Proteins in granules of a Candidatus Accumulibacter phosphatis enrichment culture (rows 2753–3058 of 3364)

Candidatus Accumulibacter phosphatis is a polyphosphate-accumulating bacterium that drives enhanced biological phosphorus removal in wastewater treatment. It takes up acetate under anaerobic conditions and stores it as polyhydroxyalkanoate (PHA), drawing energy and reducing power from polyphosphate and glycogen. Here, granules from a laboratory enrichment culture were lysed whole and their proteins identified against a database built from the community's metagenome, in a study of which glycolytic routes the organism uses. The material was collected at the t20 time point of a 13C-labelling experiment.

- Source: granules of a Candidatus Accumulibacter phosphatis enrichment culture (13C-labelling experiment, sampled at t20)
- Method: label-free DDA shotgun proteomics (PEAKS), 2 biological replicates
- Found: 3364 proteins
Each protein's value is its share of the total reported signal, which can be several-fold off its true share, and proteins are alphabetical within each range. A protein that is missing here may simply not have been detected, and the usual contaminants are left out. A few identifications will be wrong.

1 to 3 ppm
- EANHIALB_00029 Thiol:disulfide interchange protein DsbE
- EANHIALB_00060 Fused isobutyryl-CoA mutase
- EANHIALB_00097 hypothetical protein
- EANHIALB_00276 putative ABC transporter ATP-binding protein YbiT
- EANHIALB_00407 Curved DNA-binding protein
- EANHIALB_00457
- EANHIALB_00459 Hercynine oxygenase
- EANHIALB_00465 Glutamate--cysteine ligase
- EANHIALB_00475 LexA repressor
- EANHIALB_00517 Bifunctional NAD(P)H-hydrate repair enzyme Nnr
- EANHIALB_00604 Imidazole glycerol phosphate synthase subunit HisF
- EANHIALB_00620 Alanine dehydrogenase
- EANHIALB_00662 hypothetical protein
- EANHIALB_00679 hypothetical protein
- EANHIALB_00856 30S ribosomal protein S6
- EANHIALB_00880 Glucose-1-phosphate adenylyltransferase
- EANHIALB_00893 hypothetical protein
- EANHIALB_00904 Adenosylmethionine-8-amino-7-oxononanoate aminotransferase
- EANHIALB_00922 Glutarate-semialdehyde dehydrogenase
- EANHIALB_00969 Alpha-maltose-1-phosphate synthase
- EANHIALB_00976 Leucine-responsive regulatory protein
- EANHIALB_01072 hypothetical protein
- EANHIALB_01120 UDP-N-acetylglucosamine--N-acetylmuramyl-(pentapeptide) pyrophosphoryl-undecaprenol N-acetylglucosamine transferase
- EANHIALB_01131 hypothetical protein
- EANHIALB_01136 Riboflavin biosynthesis protein RibBA
- EANHIALB_01146 RNA polymerase sigma-54 factor
- EANHIALB_01165 hypothetical protein
- EANHIALB_01184 hypothetical protein
- EANHIALB_01201 Glutathione-regulated potassium-efflux system protein KefC
- EANHIALB_01221 hypothetical protein
- EANHIALB_01244 hypothetical protein
- EANHIALB_01339 Aliphatic amidase expression-regulating protein
- EANHIALB_01400 N-ethylmaleimide reductase
- EANHIALB_01468 D-alanine--D-alanine ligase B
- EANHIALB_01495 hypothetical protein
- EANHIALB_01634 hypothetical protein
- EANHIALB_01661 30S ribosomal protein S2
- EANHIALB_01682 hypothetical protein
- EANHIALB_01696 4-alpha-glucanotransferase
- EANHIALB_01723 Malonyl CoA-acyl carrier protein transacylase
- EANHIALB_01766 Polyphosphate:AMP phosphotransferase
- EANHIALB_01824 hypothetical protein
- EANHIALB_01857 Acetyl-/propionyl-coenzyme A carboxylase alpha chain
- EANHIALB_01918 Phosphoenolpyruvate-protein phosphotransferase
- EANHIALB_02094 Poly(3-hydroxyalkanoate) polymerase subunit PhaC
- EANHIALB_02106 3-hydroxy-3-isohexenylglutaryl-CoA/hydroxy-methylglutaryl-CoA lyase
- EANHIALB_02331 Protein YchN
- EANHIALB_02336 Transcriptional repressor protein KorB
- EANHIALB_02380 Enoyl-[acyl-carrier-protein] reductase
- EANHIALB_02505 putative butyrate:acetyl-CoA coenzyme A-transferase
- EANHIALB_02665 Peptide chain release factor RF1
- EANHIALB_02675 Regulatory protein AtoC
- EANHIALB_02714 Metalloprotease LoiP
- EANHIALB_02803 Translation initiation factor IF-3
- EANHIALB_02808 Integration host factor subunit alpha
- EANHIALB_03082 Gamma-glutamyl-CDP-amidate hydrolase
- EANHIALB_03094 UDP-2-acetamido-3-amino-2 3-dideoxy-D-glucuronate N-acetyltransferase
- EANHIALB_03155 Twitching mobility protein
- EANHIALB_03235 Glutaredoxin 4
- EANHIALB_03284 Phenylalanine--tRNA ligase beta subunit
- EANHIALB_03288 Translation initiation factor IF-3
- EANHIALB_03359 Protein-glutamate methylesterase/protein-glutamine glutaminase
- EANHIALB_03363 hypothetical protein
- EANHIALB_03400 hypothetical protein
- EANHIALB_03457 hypothetical protein
- EANHIALB_03472 ATP phosphoribosyltransferase
- EANHIALB_03559 DNA topoisomerase 3
- EANHIALB_03564 Phosphomethylpyrimidine synthase
- EANHIALB_03626 Exodeoxyribonuclease III
- EANHIALB_03671 Inosine-5'-monophosphate dehydrogenase
- EANHIALB_03785 4-hydroxybutyryl-CoA dehydratase/vinylacetyl-CoA-Delta-isomerase
- EANHIALB_04086 hypothetical protein
- EANHIALB_04360 hypothetical protein
- EANHIALB_04370 Dihydroorotate dehydrogenase (quinone)
- EANHIALB_04392 Esterase TesA
- EANHIALB_04439 Lipopolysaccharide assembly protein B
- EANHIALB_04450 Adenylosuccinate synthetase
- EANHIALB_04464 Sulfate adenylyltransferase subunit 2
- EANHIALB_04465 hypothetical protein
- EANHIALB_04482 NADH-quinone oxidoreductase subunit B
- EANHIALB_04497 Outer membrane protein assembly factor BamE
- EANHIALB_04500 hypothetical protein
- EANHIALB_04554 hypothetical protein
- EANHIALB_04596 Glutamate-pyruvate aminotransferase AlaA
- EANHIALB_04597 Glutamate-pyruvate aminotransferase AlaC
- EANHIALB_04617 hypothetical protein
- EANHIALB_04733 hypothetical protein
- EANHIALB_04976 putative sulfate transporter
- EANHIALB_05028 DNA-directed RNA polymerase subunit beta'
- EANHIALB_05043 hypothetical protein
- EANHIALB_05062 hypothetical protein
- EANHIALB_05064 N-acetylgalactosamine-6-O-sulfatase
- EANHIALB_05081 RNA polymerase sigma factor FliA
- EANHIALB_05116 putative sulfate transporter
- EANHIALB_05271 hypothetical protein
- EANHIALB_05288 Glutamine-dependent NAD(+) synthetase
- EANHIALB_05385 hypothetical protein
- EANHIALB_05392 Holliday junction ATP-dependent DNA helicase RuvB
- EANHIALB_05673 Flagellar assembly factor FliW
- EANHIALB_05741 Putative glutamine amidotransferase
- EANHIALB_05753 NADH-dependent phenylglyoxylate dehydrogenase subunit beta
- EANHIALB_05904 2-oxo-tetronate isomerase
- EANHIALB_06101 hypothetical protein
- EANHIALB_06125 hypothetical protein
- EANHIALB_06347 Adaptive-response sensory-kinase SasA
- EANHIALB_06352 hypothetical protein
- EANHIALB_06495 Ferric uptake regulation protein
- EANHIALB_06508 hypothetical protein
- EANHIALB_06528 hypothetical protein
- EANHIALB_06548 Arginine--tRNA ligase
- EANHIALB_06581 Riboflavin biosynthesis protein RibBA
- EANHIALB_06714 putative ABC transporter ATP-binding protein
- EANHIALB_06814 D-beta-D-heptose 7-phosphate kinase
- EANHIALB_06862 Ferrous-iron efflux pump FieF
- EANHIALB_06987 hypothetical protein
- EANHIALB_07023 Pyruvate synthase subunit PorA
- EANHIALB_07025 Beta-methylmalyl-CoA dehydratase
- EANHIALB_07026 Malyl-CoA/beta-methylmalyl-CoA/citramalyl-CoA lyase
- EANHIALB_07068 hypothetical protein
- EANHIALB_07225 hypothetical protein
- EANHIALB_07449 Chorismate synthase
- EANHIALB_07467 Amidophosphoribosyltransferase
- EANHIALB_07516 Ycf48-like protein
- EANHIALB_07626 DNA polymerase I
- EANHIALB_07762 Flagella basal body P-ring formation protein FlgA
- EANHIALB_07787 NADH-quinone oxidoreductase chain 3
- EANHIALB_07790 NADH-quinone oxidoreductase subunit D
- EANHIALB_07791 NADH-quinone oxidoreductase chain 5
- EANHIALB_07878 DNA polymerase I
- EANHIALB_07953 hypothetical protein
- EANHIALB_08226 ATP phosphoribosyltransferase regulatory subunit
- EANHIALB_08235 Histidine--tRNA ligase
- EANHIALB_08238 hypothetical protein
- EANHIALB_08282 hypothetical protein
- EANHIALB_08701 hypothetical protein
- EANHIALB_08845 hypothetical protein
- EANHIALB_08852 Peptide methionine sulfoxide reductase MsrB
- EANHIALB_08959 UDP-2 3-diacetamido-2 3-dideoxy-D-glucuronate 2-epimerase
- EANHIALB_09055 2-succinyl-6-hydroxy-2 4-cyclohexadiene-1-carboxylate synthase
- EANHIALB_09253 Bacterioferritin
- EANHIALB_09277 hypothetical protein
- EANHIALB_09313 hypothetical protein
- EANHIALB_09321 Lipoprotein-releasing system ATP-binding protein LolD
- EANHIALB_09332 GTP pyrophosphokinase
- EANHIALB_09509 Macrolide export protein MacA
- EANHIALB_09562 ABC transporter ATP-binding protein uup
- EANHIALB_09707 Phosphomannomutase/phosphoglucomutase
- EANHIALB_09725 30S ribosomal protein S16
- EANHIALB_09758 Hercynine oxygenase
- EANHIALB_09887 Leucine-responsive regulatory protein
- EANHIALB_09986 hypothetical protein
- EANHIALB_09987 4-hydroxybutyryl-CoA dehydratase/vinylacetyl-CoA-Delta-isomerase
- EANHIALB_10129 hypothetical protein
- EANHIALB_10355 putative zinc protease
- EANHIALB_10356 putative zinc protease
- EANHIALB_10441 Chaperone SurA
- EANHIALB_10539 3-oxoacyl-[acyl-carrier-protein] reductase FabG
- EANHIALB_10612 Iron-sulfur cluster assembly protein CyaY
- EANHIALB_10636 Chaperone protein HscA
- EANHIALB_10829 hypothetical protein
- EANHIALB_10914 Adenosylhomocysteinase
- EANHIALB_10993 Tropinesterase
- EANHIALB_11038 3-hydroxyacyl-[acyl-carrier-protein] dehydratase FabZ
- EANHIALB_11075 Protein PatA
- EANHIALB_11106 Hydroxyacylglutathione hydrolase
- EANHIALB_11159 Protein YchN
- EANHIALB_11190 Deoxyuridine 5'-triphosphate nucleotidohydrolase
- EANHIALB_11326 Phosphoribosylformylglycinamidine synthase
- EANHIALB_11390 hypothetical protein
- EANHIALB_11421 Cobalt-precorrin-8 methylmutase
- EANHIALB_11562 Peroxiredoxin Bcp
- EANHIALB_12045 Protein YceI
- EANHIALB_120766 hypothetical protein
- EANHIALB_121977 Isocitrate lyase
- EANHIALB_12211 NAD-reducing hydrogenase HoxS subunit beta
- EANHIALB_12262 hypothetical protein
- EANHIALB_12328 hypothetical protein
- EANHIALB_12441 D-alanyl-D-alanine carboxypeptidase DacB
- EANHIALB_12702 Cytochrome c oxidase subunit 1
- EANHIALB_13137 Pyruvate carboxylase
- EANHIALB_13138 hypothetical protein
- EANHIALB_13221 Thymidylate synthase
- EANHIALB_13226 Metalloprotease PmbA
- EANHIALB_13281 hypothetical protein
- EANHIALB_13887 hypothetical protein
- EANHIALB_138909 ATP synthase subunit alpha
- EANHIALB_14089 Carbamoyl-phosphate synthase large chain
- EANHIALB_14169 Universal stress protein F
- EANHIALB_14223 Ion-translocating oxidoreductase complex subunit C
- EANHIALB_14514 hypothetical protein
- EANHIALB_15013 50S ribosomal protein L15
- EANHIALB_15096 Lipopolysaccharide assembly protein B
- EANHIALB_15103 Bifunctional chorismate mutase/prephenate dehydratase
- EANHIALB_15133 UDP-glucose 4-epimerase
- EANHIALB_15140 UDP-N-acetyl-D-glucosamine 6-dehydrogenase
- EANHIALB_15922 hypothetical protein
- EANHIALB_16110 hypothetical protein
- EANHIALB_16518 hypothetical protein
- EANHIALB_16522 hypothetical protein
- EANHIALB_16656 Glycerol kinase
- EANHIALB_16814 Inosine-5'-monophosphate dehydrogenase
- EANHIALB_16915 CRISPR-associated protein Csy3
- EANHIALB_16933 hypothetical protein
- EANHIALB_16953 Porin B
- EANHIALB_17198 hypothetical protein
- EANHIALB_17245 Leucine dehydrogenase
- EANHIALB_17692 UDP-glucose 6-dehydrogenase
- EANHIALB_17796 hypothetical protein
- EANHIALB_18661 hypothetical protein
- EANHIALB_18747 3-oxo-tetronate 4-phosphate decarboxylase
- EANHIALB_18836 hypothetical protein
- EANHIALB_18868 Mannitol 2-dehydrogenase
- EANHIALB_18958 Tuberculostearic acid methyltransferase UfaA1
- EANHIALB_19328 hypothetical protein
- EANHIALB_19651 hypothetical protein
- EANHIALB_19711 DNA-directed RNA polymerase subunit beta'
- EANHIALB_19885 hypothetical protein
- EANHIALB_19927 UDP-4-amino-4-deoxy-L-arabinose--oxoglutarate aminotransferase
- EANHIALB_19929 Regulator of RpoS
- EANHIALB_20133 hypothetical protein
- EANHIALB_20272 hypothetical protein
- EANHIALB_20321 ATP synthase gamma chain
- EANHIALB_20602 Regulator of RpoS
- EANHIALB_20914 Twitching mobility protein
- EANHIALB_20926 1 4-dihydroxy-2-naphthoyl-CoA synthase
- EANHIALB_21468 ATP synthase subunit alpha
- EANHIALB_21877 hypothetical protein
- EANHIALB_22588 hypothetical protein
- EANHIALB_23028 hypothetical protein
- EANHIALB_23186 Single-stranded DNA-binding protein
- EANHIALB_23903 hypothetical protein
- EANHIALB_24142 hypothetical protein
- EANHIALB_24192 Transcriptional repressor protein KorB
- EANHIALB_24371 hypothetical protein
- EANHIALB_24573 Serine--tRNA ligase
- EANHIALB_25734 hypothetical protein
- EANHIALB_25902 Glucans biosynthesis protein G
- EANHIALB_26356 Imidazole glycerol phosphate synthase subunit HisH
- EANHIALB_26448 Aliphatic amidase expression-regulating protein
- EANHIALB_27021 Alpha-1 4-glucan:maltose-1-phosphate maltosyltransferase 2
- EANHIALB_28106 Prophage integrase IntA
- EANHIALB_28931 hypothetical protein
- EANHIALB_29810 Putative thiosulfate sulfurtransferase
- EANHIALB_29907 Peptide methionine sulfoxide reductase MsrB
- EANHIALB_30036 Peptidyl-prolyl cis-trans isomerase B
- EANHIALB_30139 Methanol:N N-dimethyl-4-nitrosoaniline oxidoreductase
- EANHIALB_30270 hypothetical protein
- EANHIALB_30370 4-methylaminobutanoate oxidase (formaldehyde-forming)
- EANHIALB_30654 hypothetical protein
- EANHIALB_30826 Aminomethyltransferase
- EANHIALB_31411 hypothetical protein
- EANHIALB_31781 Glutamate/aspartate import solute-binding protein
- EANHIALB_33257 DNA-binding protein HU
- EANHIALB_33294 hypothetical protein
- EANHIALB_34215 2-succinyl-6-hydroxy-2 4-cyclohexadiene-1-carboxylate synthase
- EANHIALB_34925 Aspartate-semialdehyde dehydrogenase
- EANHIALB_35059 Bifunctional PGK/TIM
- EANHIALB_37712 Flavohemoprotein
- EANHIALB_38942 Protein hit
- EANHIALB_39972 hypothetical protein
- EANHIALB_42350 hypothetical protein
- EANHIALB_43255 Serine hydroxymethyltransferase
- EANHIALB_44930 Adaptive-response sensory-kinase SasA
- EANHIALB_45855 Integration host factor subunit alpha
- EANHIALB_49013 hypothetical protein
- EANHIALB_49578 Sulfide-quinone reductase
- EANHIALB_50904 hypothetical protein
- EANHIALB_51208 50S ribosomal protein L2
- EANHIALB_52184 Acetyl-CoA:oxalate CoA-transferase
- EANHIALB_54427 Pyruvate synthase subunit PorC
- EANHIALB_56213 hypothetical protein
- EANHIALB_56416 Peptidoglycan-associated lipoprotein
- EANHIALB_57394 hypothetical protein
- EANHIALB_58178 UDP-N-acetyl-D-glucosamine 6-dehydrogenase
- EANHIALB_60765 Protein-export protein SecB
- EANHIALB_62021 Dihydrolipoyllysine-residue acetyltransferase component of pyruvate dehydrogenase complex
- EANHIALB_66298 Poly(3-hydroxyalkanoate) polymerase subunit PhaC
- EANHIALB_66637 Fimbrial protein
- EANHIALB_69456 ATP synthase subunit alpha
- EANHIALB_70999 GDP-mannose 6-dehydrogenase
- EANHIALB_74324 ATP synthase subunit beta
- EANHIALB_76884 hypothetical protein
- EANHIALB_99057 60 kDa chaperonin

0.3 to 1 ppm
- EANHIALB_00284 DNA gyrase subunit B
- EANHIALB_02162 hypothetical protein
- EANHIALB_03187 Glucose-1-phosphate thymidylyltransferase
- EANHIALB_03758 hypothetical protein
- EANHIALB_03996 UDP-N-acetylmuramate--L-alanyl-gamma-D-glutamyl-meso-2 6-diaminoheptandioate ligase
- EANHIALB_05304 hypothetical protein
- EANHIALB_06867 tRNA-specific 2-thiouridylase MnmA
- EANHIALB_10021 hypothetical protein
- EANHIALB_10638 2-hydroxy-3-oxopropionate reductase
- EANHIALB_11558 Ubiquinone biosynthesis O-methyltransferase
- EANHIALB_15780 NAD-dependent dihydropyrimidine dehydrogenase subunit PreA
- EANHIALB_19507 K(+)-insensitive pyrophosphate-energized proton pump
- EANHIALB_21118 Transketolase 1
- EANHIALB_21155 Malate dehydrogenase
- EANHIALB_21860 Protein RecA
- EANHIALB_26217 hypothetical protein
- EANHIALB_28549 hypothetical protein
- EANHIALB_28626 hypothetical protein
- EANHIALB_53166 hypothetical protein
- EANHIALB_57688 Thiol peroxidase
- EANHIALB_70555 hypothetical protein
- EANHIALB_75576 Acetyl-coenzyme A synthetase
- EANHIALB_96079 Aldehyde dehydrogenase